# Lipids in fresh human tibial cortical bone, positive-mode LC-MS [1-316 of 632]

Bone was drilled from the anterior midshaft tibia of female body donors a few days after death, while the bodies were held at 4 °C and before any outdoor decomposition. Lipids were recovered from the bone powder by chloroform–methanol extraction. They were analysed by reversed-phase LC-MS in positive ion mode and annotated from fragmentation spectra against an in-silico lipid library.

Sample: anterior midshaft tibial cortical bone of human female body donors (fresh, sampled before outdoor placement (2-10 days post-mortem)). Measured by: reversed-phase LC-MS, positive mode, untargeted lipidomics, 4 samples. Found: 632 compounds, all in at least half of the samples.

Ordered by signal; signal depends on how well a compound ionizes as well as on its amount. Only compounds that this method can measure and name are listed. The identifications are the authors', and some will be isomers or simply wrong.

1. TG 16:0_18:1_18:2
2. TG 16:0_18:1_18:1
3. TG 16:0_16:1_18:1
4. TG 16:1_18:1_18:2
5. TG 16:0_16:0_20:4
6. TG 18:1_18:1_18:1
7. TG 18:1_18:1_18:2
8. TG 16:1_16:1_18:1
9. TG 16:0_16:1_18:2
10. TG 18:1_18:2_18:2
11. TG 16:0_18:1_20:4
12. TG 16:0_16:1_16:1
13. TG 18:0_18:1_18:1
14. SM 18:1;O2/24:1
15. TG 16:0_16:0_18:1
16. TG 14:0_16:0_18:1
17. LPC 16:0
18. TG 17:0_17:0_18:1
19. TG 16:0_18:1_22:5
20. TG 16:1_16:1_16:1
21. TG 16:0_18:1_20:1
22. SM 18:1;O2/24:0
23. SM 18:1;O2/22:0
24. TG 18:0_16:1_18:2
25. TG 18:1_18:1_22:5
26. TG 16:1_16:1_18:2
27. TG 18:0_18:2_18:2
28. TG 14:0_16:0_16:1
29. TG 18:1_18:2_18:3
30. TG 16:0_18:0_18:1
31. LPC 18:0
32. TG 18:0_16:1_16:1
33. PC 16:0_18:1
34. TG 16:1_12:0_18:1
35. Cer 18:1;O2/16:0
36. TG 16:0_18:1_22:6
37. TG 16:1_18:2_18:2
38. TG 16:0_17:1_18:1
39. TG 20:0_18:1_18:2
40. HexCer 18:1;O2/22:1
41. HexCer 18:0;O3/22:1
42. TG 15:0_18:1_18:2
43. TG 18:1_12:2_18:1
44. TG 18:1_10:1_18:2
45. TG 17:1_18:1_18:1
46. PC 16:0_16:0
47. LPC 18:1
48. TG 16:1_14:0_18:1
49. DG 18:1_18:1
50. TG 16:0_16:0_22:2
51. TG 18:0_18:2_22:4
52. DG 18:1_18:2
53. Cer 18:1;O2/24:1
54. TG 15:0_16:0_18:2
55. Cer 18:0;O3/24:1
56. TG 12:0_14:0_18:1
57. TG 18:1_18:1_20:0
58. Cer 18:0;O3/24:0
59. Cer 18:1;O2/24:0
60. TG 18:1_18:1_18:3
61. TG 16:0_16:0_20:2
62. TG 16:0_16:0_22:5
63. TG 17:0_18:1_18:1
64. TG 15:0_16:0_18:1
65. TG 18:1_18:2_20:4
66. TG 18:1_18:2_20:3
67. TG 18:1_11:1_18:1
68. TG 18:1_18:2_20:2
69. TG 17:1_18:1_18:2
70. PC 20:1_14:1
71. Cer 18:0;O3/22:0
72. Cer 18:1;O2/22:0
73. SM 18:1;O2/23:0
74. SM 18:1;O2/18:3 or SM 18:1;O2/16:0
75. TG 12:0_16:1_16:1
76. TG 18:1_18:2_22:3
77. SM 18:1;O2/14:0
78. TG 20:0_18:1_22:6
79. TG 16:1_14:1_18:2
80. TG 16:0_12:0_18:1
81. TG 16:0_18:1_18:3
82. TG 14:1_16:1_16:1
83. TG 18:1_18:1_22:2
84. TG 12:1_16:0_18:1
85. TG 18:1_18:1_22:3
86. TG 18:1_18:2_20:1
87. HexCer 18:1;O2/24:1
88. PC 19:1_17:0
89. DG 16:1_18:1
90. DG 16:0_18:1
91. SM 16:1;O2/24:1
92. TG 15:0_16:1_18:2
93. TG O-18:1_18:2_20:4
94. TG 16:0_17:0_18:1
95. SM 18:0;O2/15:1
96. TG 15:0_16:0_16:1
97. TG 16:0_16:0_22:6
98. TG 18:2_10:1_18:2
99. TG 18:1_18:1_22:1
100. TG 20:0_18:1_18:1
101. TG 14:0_14:0_16:0
102. TG 16:1_18:1_18:3
103. TG 16:0_8:0_18:1
104. Cer 18:0;O3/24:2
105. TG 16:1_18:1_20:4
106. TG 16:0_14:0_20:2
107. TG 16:0_18:2_20:5
108. TG 16:0_18:2_18:3
109. SM 18:1;O2/23:1
110. TG 18:0_18:0_18:1
111. TG 16:0_14:1_16:1
112. TG 18:0_18:1_20:4
113. LPC O-16:0
114. TG 16:1_17:1_18:2
115. Cer 18:1;O2/18:0
116. LPC O-18:1
117. Cer 18:0;O3/23:0
118. Cer 18:1;O2/23:0
119. TG 12:0_18:1_18:2
120. TG 18:2_14:1_18:2
121. TG 16:0_14:0_20:4
122. HexCer 18:1;O2/22:0
123. LPC 18:3
124. HexCer 18:0;O3/24:1
125. TG 14:0_16:0_16:0
126. PC 17:1_19:1
127. TG 16:0_18:3_18:3
128. TG 15:0_16:1_16:1
129. TG 18:4_16:0_16:1
130. TG 19:1_18:1_18:1
131. SM 18:1;O2/24:3
132. TG 19:0_18:1_18:1
133. TG 18:1_18:1_22:4
134. TG 17:0_18:0_18:1
135. TG 19:0_18:1_18:3
136. TG 16:0_18:3_20:3
137. TG 18:1_18:3_22:2
138. TG 14:0_18:1_18:3
139. TG 12:0_14:0_16:0
140. TG 18:1_18:2_20:5
141. PC 28:0_6:0
142. TG 18:1_12:0_20:5
143. HexCer 18:1;O2/25:1
144. TG 16:0_18:1_22:2
145. TG 18:0_18:1_18:3
146. HexCer 18:1;O2/24:2
147. DG 18:2_18:2
148. TG 15:0_18:1_20:4
149. TG 20:1_6:0_12:2
150. TG 14:0_18:2_20:5
151. TG 16:1_18:2_18:3
152. TG 16:1_12:0_12:0
153. TG 16:1_12:0_14:1
154. Cer 18:1;O3/16:0
155. TG 19:1_18:1_18:2
156. TG 16:1_18:2_20:5
157. SM 17:1;O2/21:2
158. Cer 18:2;O2/22:0
159. TG 18:1_18:2_22:4
160. DG 16:1_18:2
161. LPC O-16:1
162. Cer 18:1;O/22:0
163. Cer 18:0;O2/16:0
164. PC O-14:0_20:1
165. TG 16:0_12:0_20:5
166. Cer 18:1;O2/20:0
167. TG 8:0_18:1_18:2
168. TG 6:0_14:1_18:1
169. TG 9:0_9:0_18:1
170. TG 10:0_10:0_18:1
171. Cer 18:1;O/24:1
172. TG 18:0_16:0_18:3
173. Cer 16:1;O2/16:0
174. TG 15:0_18:1_20:5
175. TG 16:0_14:0_16:1 or TG 18:1_12:0_18:3
176. TG 18:2_18:2_18:3
177. TG 18:1_17:1_20:4
178. CE 18:3
179. TG 18:1_18:1_20:2
180. Cer 18:0;O/24:1
181. TG 8:0_10:1_18:1
182. TG 16:0_18:2_22:6
183. TG 18:0_18:0_20:4
184. TG 16:0_16:1_18:3
185. TG 17:1_18:2_18:2
186. Cer 17:1;O2/16:0
187. TG 20:5_18:2_18:2
188. Cer 17:0;O3/16:0
189. TG 6:0_12:1_18:1
190. TG 14:0_15:0_16:1
191. LPC 18:2
192. LPC O-18:0
193. TG 18:4_18:1_18:1
194. HexCer 16:1;O2/23:0
195. TG 16:1_18:1_20:2
196. DG 18:0_18:1
197. SM 18:1;O2/20:3
198. SM 18:1;O2/18:0
199. TG 18:0_18:1_20:0
200. TG 20:1_18:1_18:1
201. TG 17:0_18:1_20:4
202. TG 18:1_14:0_20:5
203. LPC 20:3
204. TG 16:0_16:0_16:0
205. TG 18:1_14:1_18:1
206. PC 18:1_20:3
207. TG 15:0_16:0_20:5
208. TG 16:0_16:0_18:3
209. HexCer 18:1;O2/20:0
210. TG O-18:1_16:0_18:1
211. TG 18:1_12:0_14:0
212. TG 16:1_12:1_18:2
213. TG 16:0_9:0_9:0
214. SM 18:1;O2/22:2
215. TG 12:0_14:0_14:0
216. Cer 18:1;O3/22:0
217. HexCer 18:1;O2/24:0
218. TG 18:2_18:2_18:2
219. Cer 18:1;O2/17:0
220. Cer 18:0;O3/17:0
221. TG 20:1_6:0_12:1
222. LPC 17:0
223. TG 18:1_18:2_22:5
224. SM 18:1;O2/24:2
225. DG 18:1_18:3
226. TG 16:0_18:3_20:2
227. Cer 17:1;O/24:1
228. TG 16:0_16:0_18:0
229. TG 18:1_20:4_20:4
230. TG 20:1_18:1_20:4
231. PC O-16:1_16:0
232. DG 16:0_16:1
233. TG O-16:0_16:1_18:1
234. Hex2Cer 18:1;O2/24:0
235. Cer 18:1;O3/23:0
236. PC 22:3_14:1
237. TG O-16:0_16:0_18:1
238. Cer 18:2;O2/23:0
239. TG O-18:1_16:1_18:1
240. TG 18:1_17:1_18:2
241. TG 17:0_18:2_20:5
242. TG 16:1_18:1_20:5
243. TG 18:1_18:1_21:1
244. LPC 16:1
245. TG 16:1_14:1_17:1
246. TG 16:1_12:0_17:1
247. Cer 18:1;O2/18:1
248. TG 18:1_18:1_20:4
249. TG 15:0_18:1_18:3
250. PC O-18:3_16:0
251. DG 18:0_20:4
252. TG 6:0_12:2_18:1
253. SM 18:0;O2/18:3
254. Hex2Cer 18:1;O2/24:1
255. TG 18:4_18:1_22:5
256. TG 18:1_18:1_22:6
257. PC O-20:4_16:0
258. DG 18:1_20:4
259. TG 12:0_18:2_20:5
260. TG 18:2_20:4_20:4
261. Hex2Cer 18:1;O2/16:0
262. TG 6:0_12:0_18:3
263. LPC 20:1
264. DG 16:1_16:1
265. HexCer 17:0;O3/25:0;O
266. TG O-18:1_16:1_18:2
267. TG 16:0_18:2_18:2
268. TG 16:0_16:1_22:6
269. TG 15:0_16:0_16:0
270. TG 12:0_18:2_18:3
271. TG 18:0_18:1_22:4
272. Cer 19:1;O2/20:0
273. DG 16:1_18:3
274. TG O-18:1_14:0_16:0
275. HexCer 18:1;O2/26:1
276. TG 15:0_16:1_20:5
277. SM 18:2;O2/24:3
278. HexCer 18:1;O2/23:0
279. TG 18:1_18:1_21:0
280. TG 16:0_18:3_19:0
281. TG 18:1_18:2_22:6
282. PC O-20:4_18:1
283. DG 16:0_18:3
284. TG 15:0_18:2_20:5
285. TG 14:0_16:0_18:3
286. TG 16:1_9:0_9:0
287. TG 16:0_17:0_20:4
288. TG 18:4_16:1_18:1
289. Hex2Cer 18:1;O2/22:0
290. TG O-18:1_18:1_18:1
291. TG 6:0_10:0_18:1
292. Cer 18:1;O/20:0
293. PC O-20:2_16:0
294. TG 16:0_18:3_22:4
295. TG 13:0_18:2_18:2
296. TG 16:0_8:0_10:0
297. TG O-16:1_18:1_18:1
298. TG 6:0_6:0_18:3
299. TG 19:1_18:2_18:2
300. TG O-12:1_6:0_18:2
301. TG 15:0_12:0_16:1
302. HexCer 19:2;O2/24:0;O
303. TG 16:0_11:1_14:0
304. TG 8:0_12:2_18:2
305. TG 18:1_18:2_22:1
306. Cer 18:1;O2/25:0
307. HexCer 18:1;O2/26:0
308. TG 15:0_10:1_18:1
309. TG 16:0_18:1_19:0
310. Cer 18:2;O2/20:0 or Cer 18:0;O3/20:1
311. TG 6:0_14:0_18:3
312. TG 16:0_6:0_12:2
313. TG 4:0_14:2_18:3
314. Cer 18:1;O/23:0
315. TG 16:1_16:1_18:3
316. DG 18:1_20:2

Triacylglycerols carrying palmitic, oleic and linoleic chains lead the list, such as TG 16:0_18:1_18:2 and TG 16:0_18:1_18:1. This probably reflects marrow fat carried along with the cortical bone sample. Very-long-chain sphingomyelins such as SM 18:1;O2/24:1 are the most prominent membrane lipids.